## HSDL1 – Inactive hydroxysteroid dehydrogenase-like protein 1, Homo sapiens (entries 1 to 211 of 633)

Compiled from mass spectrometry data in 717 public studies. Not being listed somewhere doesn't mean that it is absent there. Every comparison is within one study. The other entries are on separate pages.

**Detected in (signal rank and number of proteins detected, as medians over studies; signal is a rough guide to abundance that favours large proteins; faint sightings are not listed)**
- iPSC-derived dopaminergic neurons [rank 530 of 8800 (1 study)]
- cortical plate [rank 300 of 2600 (1 study)]
- cardiac microtissue [rank 440 of 3300 (1 study)]
- iPSC-derived midbrain dopaminergic neurons [rank 650 of 6800 (2 studies, 550 to 740)]
- brain organoids (Homo sapiens with Oropouche virus) [rank 570 of 5200 (1 study)]
- neurons [rank 680 of 5800 (1 study)]
- iPSC-derived cortical neurons [rank 670 of 5500 (2 studies, 310 to 1000)]
- induced neurons [rank 720 of 5900 (5 studies, 340 to 4000)]
- medulloblastoma tumor [rank 920 of 8300 (1 study)]
- oocytes [rank 450 of 1900 (1 study)]
- 2-cell embryo [rank 820 of 6100 (1 study)]
- differentiated neurons [rank 610 of 3200 (1 study)]
- double-positive cells [rank 840 of 5800 (1 study)]
- cortical organoids [rank 790 of 4900 (4 studies, 320 to 1800)]
- neural stem cells [rank 1200 of 8400 (2 studies, 960 to 1400)]
- cortical neurons [rank 600 of 2200 (1 study)]
- iPSC-derived neurons [rank 1100 of 6900 (5 studies, 470 to 3300)]
- OV231 cells [rank 1100 of 7200 (1 study)]
- lens [rank 410 of 880 (2 studies, 350 to 460)]
- dentate gyrus [rank 960 of 4900 (1 study)]
- hippocampal graft (Homo sapiens with Mus musculus) [rank 1300 of 7600 (1 study)]
- cerebral organoids [rank 1100 of 6100 (7 studies, 660 to 4000)]
- medulloblastoma [rank 1300 of 7700 (2 studies, 900 to 1700)]
- WM239A cells [rank 1300 of 7200 (1 study)]
- telencephalic organoids [rank 1200 of 5900 (1 study)]
- germinal vesicle oocytes [rank 1200 of 6000 (1 study)]
- differentiated neural progenitor cells [rank 1200 of 5900 (1 study)]
- adrenal gland [rank 1300 of 6300 (3 studies, 930 to 2500)]
- olfactory bulb [rank 940 of 3300 (1 study)]
- brainstem [rank 1000 of 4000 (1 study)]
- anterior lens capsule [rank 1200 of 5500 (1 study)]
- subplate [rank 480 of 830 (1 study)]
- proximal tubular epithelial cells [rank 1300 of 6400 (1 study)]
- Purkinje cells [rank 990 of 3400 (1 study)]
- iPSC-derived cardiac cells [rank 1400 of 6800 (1 study)]
- neural progenitor cells [rank 1500 of 7300 (3 studies, 1400 to 1900)]
- prefrontal cortex [rank 1600 of 8500 (1 study)]
- MAST109 cells [rank 1600 of 8700 (1 study)]
- cardiac organoids [rank 1300 of 5200 (2 studies, 440 to 2100)]
- HBLAK cells [rank 870 of 2400 (1 study)]
- Mast97 cells [rank 1800 of 8700 (1 study)]
- temporal cortex [rank 1300 of 4800 (2 studies, 1300 to 1400)]
- frontal lobe [rank 1100 of 3000 (1 study)]
- craniopharyngioma [rank 1200 of 3600 (1 study)]
- ventricular zone [rank 1000 of 2600 (1 study)]
- cerebellar white matter [rank 600 of 890 (1 study)]
- astrocytes (Homo sapiens with Severe acute respiratory syndrome coronavirus 2) [rank 1500 of 5600 (1 study)]
- occipital artery [rank 1300 of 4200 (1 study)]
- astrocytes (Homo sapiens with Human immunodeficiency virus 1 with Severe acute respiratory syndrome coronavirus 2) [rank 1500 of 5600 (1 study)]
- stem cell-derived cardiomyocyte aggregates [rank 1300 of 4000 (1 study)]
- perirhinal cortex [rank 1400 of 4900 (1 study)]
- heart [rank 1300 of 4200 (3 studies, 1100 to 1600)]
- CA1 region of hippocampus [rank 1500 of 5300 (1 study)]
- granulosa cells [rank 1300 of 4000 (4 studies, 1100 to 2000)]
- iPSC-derived neuronal cells [rank 1800 of 7600 (1 study)]
- LGG275 astrocytoma cells [rank 1500 of 5300 (1 study)]
- iPSC-derived neural cells [rank 1900 of 8300 (1 study)]
- ReN-derived astrocytes [rank 1000 of 2300 (1 study)]
- astrocytes [rank 1400 of 4000 (3 studies, 1300 to 1700)]
- retina [rank 1400 of 4100 (2 studies, 1300 to 1600)]
- iPSC-derived endothelial cells [rank 1900 of 6700 (1 study)]
- sperm [rank 1500 of 4500 (4 studies, 1200 to 1800)]
- brain [rank 1600 of 4900 (4 studies, 1000 to 2600)]
- Huh7 cells (Homo sapiens with MERS coronavirus) [rank 1900 of 6900 (1 study)]
- iPSC-derived cardiomyocytes [rank 1600 of 4600 (8 studies, middle half 1200 to 2100)]
- induced pluripotent stem cells [rank 2000 of 7700 (16 studies, middle half 1900 to 2700)]
- heart left ventricle [rank 1700 of 5500 (3 studies, 1300 to 1900)]
- left ventricle myocardium [rank 1200 of 2700 (2 studies, 1000 to 1400)]
- interventricular septum [rank 1700 of 5400 (1 study)]
- 293T cells [rank 2000 of 7600 (1 study)]
- HepG2 cells [rank 1900 of 6700 (17 studies, middle half 1400 to 2200)]
- pluripotent stem cell-derived neurons [rank 1500 of 4100 (1 study)]
- cerebral cortex [rank 1700 of 5500 (5 studies, 1500 to 2300)]
- left ventricle [rank 1700 of 5000 (5 studies, 980 to 3100)]
- Huh7 cells (Homo sapiens with Severe acute respiratory syndrome coronavirus 2) [rank 2100 of 7600 (1 study)]
- 293T cells (Homo sapiens with Severe acute respiratory syndrome coronavirus 2) [rank 2100 of 7600 (1 study)]
- dermal fibroblasts [rank 1900 of 6400 (3 studies, 1900 to 4200)]
- EA.hy926 cells [rank 2200 of 7900 (2 studies, 2000 to 2300)]
- Huh7 cells (Homo sapiens with SARS coronavirus) [rank 2000 of 6500 (1 study)]
- prostate tumor orthograft (Homo sapiens with Mus musculus) [rank 1300 of 3000 (1 study)]
- UM-UC-3 cells [rank 1400 of 3100 (1 study)]
- NCI-H660 cells [rank 2500 of 9500 (1 study)]
- limbal epithelial stem cells [rank 1600 of 4100 (1 study)]
- KCNR cells [rank 2400 of 8700 (1 study)]
- VM-Cub-1 cells [rank 1300 of 2400 (1 study)]
- NCI-H2030 cells [rank 1900 of 5600 (2 studies, 1800 to 2100)]
- retinal pigment epithelium [rank 2200 of 7100 (1 study)]
- substantia nigra [rank 1800 of 5000 (2 studies, 1100 to 2600)]
- cerebellar cortex [rank 1000 of 1500 (1 study)]
- HepAD38 cells [rank 1700 of 4400 (1 study)]
- neural stem cell spheroids [rank 1400 of 2600 (1 study)]
- SW1710 cells [rank 1300 of 2500 (1 study)]
- induced hepatocytes [rank 2000 of 5900 (1 study)]
- U-87 MG cells [rank 2300 of 7400 (3 studies, 1300 to 2500)]
- midbrain organoids [rank 1800 of 4400 (2 studies, 660 to 2900)]
- pancreatic cancer cells [rank 2100 of 5900 (2 studies, 1700 to 2500)]
- H1299 cells [rank 2300 of 7300 (3 studies, 1000 to 3400)]
- CD4+ T cells [rank 2400 of 7700 (1 study)]
- entorhinal cortex [rank 1900 of 4800 (1 study)]
- white matter [rank 2000 of 5200 (2 studies, 1800 to 2100)]
- ChiPS4 cells [rank 1700 of 3900 (1 study)]
- iPSC-derived astrocytes [rank 2300 of 6800 (4 studies, 1500 to 2800)]
- skin tumor [rank 2200 of 6500 (1 study)]
- OVCAR-3 cells [rank 2500 of 8700 (2 studies, 1800 to 3300)]
- OV81.2 cells [rank 2300 of 7200 (1 study)]
- kidney organoids [rank 1800 of 4200 (1 study)]
- cerebellum [rank 1700 of 3700 (4 studies, 930 to 2700)]
- iris [rank 1500 of 2800 (1 study)]
- neuroepithelial stem cells [rank 1600 of 3200 (1 study)]
- Huh7 cells [rank 2400 of 7400 (9 studies, middle half 2000 to 3100)]
- diffuse intrinsic pontine glioma cells [rank 1600 of 3300 (1 study)]
- glioblastoma cells [rank 2400 of 7200 (3 studies, 2100 to 3800)]
- skeletal muscle [rank 1500 of 3000 (5 studies, 1100 to 2800)]
- hESC-derived organoids [rank 2400 of 7200 (1 study)]
- iPSC-derived astrocytes (Homo sapiens with JC polyomavirus) [rank 2500 of 7600 (1 study)]
- LUHMES cells [rank 2000 of 4700 (2 studies, 1700 to 2300)]
- A549 cells (Homo sapiens with Influenza A virus) [rank 2700 of 8600 (3 studies, 2700 to 4000)]
- TT cells [rank 2600 of 8100 (1 study)]
- iPSC-derived podocytes [rank 1700 of 3400 (1 study)]
- myocardium [rank 1600 of 2800 (1 study)]
- BT-20 cells [rank 2700 of 8100 (1 study)]
- SW480 cells [rank 2500 of 6900 (7 studies, 1600 to 3500)]
- IMR-90 cells [rank 2600 of 7500 (1 study)]
- glioblastoma primary cells [rank 1700 of 3200 (1 study)]
- pancreatic β-like cell spheroids [rank 1400 of 2400 (1 study)]
- BE(2)-C cells [rank 2600 of 7400 (1 study)]
- HSMM-C3 cells [rank 1900 of 4100 (1 study)]
- LPS141 cells [rank 2400 of 6600 (1 study)]
- Merkel cell carcinoma xenograft tumor (Homo sapiens with Mus musculus) [rank 3100 of 11000 (1 study)]
- blood platelets [rank 1500 of 2600 (4 studies, 1300 to 2300)]
- MCF-7 cells [rank 2400 of 6400 (21 studies, middle half 1900 to 2700)]
- platelets [rank 1800 of 3500 (4 studies, 1500 to 2100)]
- HT-1080 cells [rank 2800 of 8200 (3 studies, 2800 to 3000)]
- U2OS cells [rank 2500 of 6500 (12 studies, middle half 2200 to 3200)]
- H460 cells [rank 2500 of 6500 (1 study)]
- RH36 cells [rank 2000 of 4300 (1 study)]
- microglia [rank 2700 of 7200 (1 study)]
- cultured adipocytes [rank 2400 of 6000 (1 study)]
- Caco-2 cells [rank 2200 of 5100 (2 studies, 1400 to 3100)]
- iPSC-derived midbrain progenitor cells [rank 2600 of 6700 (1 study)]
- JHOC-5 cells [rank 2600 of 6900 (2 studies, 1800 to 3500)]
- testis [rank 2400 of 5700 (1 study)]
- N/TERT-1 keratinocytes [rank 2700 of 6900 (1 study)]
- pancreatic duct-like organoids [rank 2300 of 5200 (2 studies, 1600 to 3000)]
- premotor cortex [rank 2000 of 3700 (1 study)]
- right ventricle myocardium [rank 1700 of 2600 (1 study)]
- SK-OV-3 cells [rank 2300 of 4800 (1 study)]
- T47D cells [rank 2200 of 4700 (4 studies, 1500 to 2700)]
- RMG-1 cells [rank 1600 of 2500 (1 study)]
- lung adenocarcinoma cells [rank 2800 of 7100 (2 studies, 2700 to 2800)]
- K029A cells [rank 2700 of 6600 (1 study)]
- SH-SY5Y cells [rank 2800 of 7500 (12 studies, middle half 1800 to 3200)]
- foreskin fibroblasts [rank 3100 of 9000 (1 study)]
- SK-MEL-2 cells [rank 2700 of 6600 (1 study)]
- temporal artery [rank 2100 of 4200 (1 study)]
- Jurkat cells [rank 2800 of 7000 (10 studies, middle half 2300 to 3000)]
- NCI-H1975 cells [rank 2900 of 7900 (1 study)]
- blastocyst [rank 2500 of 5800 (1 study)]
- HCT116 cells [rank 2600 of 6100 (22 studies, middle half 2100 to 3100)]
- cardiac endothelial cells [rank 3100 of 8400 (1 study)]
- kidney [rank 2500 of 5400 (2 studies, 2200 to 2800)]
- iPS cells [rank 2200 of 4300 (3 studies, 2100 to 3400)]
- HAP1 cells [rank 2900 of 7200 (7 studies, 1900 to 3500)]
- HEK293 cells [rank 2800 of 7100 (32 studies, middle half 1800 to 3700)]
- SaOS-2 cells [rank 2500 of 5400 (2 studies, 1900 to 3100)]
- KM12SM cells [rank 2800 of 6700 (1 study)]
- DKFZ-BT40 cells [rank 2600 of 5600 (1 study)]
- MCF7 and T47D cells [rank 2900 of 7400 (1 study)]
- T24 cells [rank 3000 of 7700 (2 studies, 2800 to 3200)]
- T-REx-293 cells [rank 3200 of 8900 (1 study)]
- LP-1 cells [rank 3100 of 8100 (1 study)]
- hippocampus [rank 2200 of 4200 (3 studies, 1700 to 2800)]
- soleus muscle [rank 2400 of 4700 (2 studies, 1800 to 2900)]
- K562 cells [rank 2700 of 6200 (17 studies, middle half 2000 to 3100)]
- high-grade glioma [rank 2000 of 3500 (2 studies, 1400 to 2700)]
- SW620 cells [rank 2900 of 6800 (3 studies, 2700 to 3300)]
- HEK293 Flp-In cells [rank 3200 of 8400 (1 study)]
- Patu-T cells [rank 1800 of 2800 (1 study)]
- sensorimotor cortex [rank 2000 of 3200 (1 study)]
- embryonic stem cells [rank 3000 of 7200 (5 studies, 2800 to 4000)]
- kidney tubular epithelial cells [rank 3400 of 9200 (1 study)]
- A673 cells [rank 2700 of 5900 (2 studies, 1800 to 3600)]
- amniotic fluid cells [rank 1800 of 2700 (1 study)]
- LS174T cells [rank 2800 of 6000 (1 study)]
- OPM-2 cells [rank 3200 of 8100 (1 study)]
- stem cell-derived cerebral organoids [rank 2700 of 5600 (1 study)]
- pluripotent stem cells [rank 2700 of 5600 (1 study)]
- teratoma [rank 2100 of 3400 (1 study)]
- prostate cancer organoids [rank 3000 of 7100 (1 study)]
- valve interstitial cells [rank 3100 of 7600 (1 study)]
- AC16 cells [rank 2900 of 6500 (2 studies, 1900 to 3900)]
- middle temporal gyrus [rank 2100 of 3200 (1 study)]
- bile duct [rank 2500 of 4600 (1 study)]
- PEO1 cells [rank 2900 of 6300 (1 study)]
- HUVEC [rank 3400 of 8500 (3 studies, 2000 to 3400)]
- PC-3 cells [rank 3100 of 7200 (6 studies, 1700 to 3700)]
- PNT1A cells [rank 2700 of 5300 (1 study)]
- aortic endothelial cells [rank 3400 of 8600 (1 study)]
- HEK293T cells [rank 2900 of 6300 (27 studies, middle half 2600 to 3900)]
- Caco-2 cells (Homo sapiens with Severe acute respiratory syndrome coronavirus 2) [rank 3100 of 7400 (1 study)]
- LOUCY cells [rank 2200 of 3600 (1 study)]
- Calu-3 cells [rank 3200 of 7400 (2 studies, 2400 to 3900)]
- brain endothelial cells [rank 3400 of 8500 (1 study)]
- MIA PaCa-2 cells [rank 2900 of 6100 (7 studies, 2100 to 3900)]
- COR-L24 cells [rank 3400 of 8500 (1 study)]
- RD cells [rank 3300 of 7700 (2 studies, 2500 to 4000)]
- right atrial appendage [rank 2300 of 3900 (1 study)]
- muscle-tendon tissue [rank 2000 of 3000 (1 study)]
- H441 cells [rank 3300 of 7700 (2 studies, 2400 to 4100)]
- lung endothelial cells [rank 3500 of 8500 (1 study)]
- cancer cell lines [rank 3000 of 6600 (1 study)]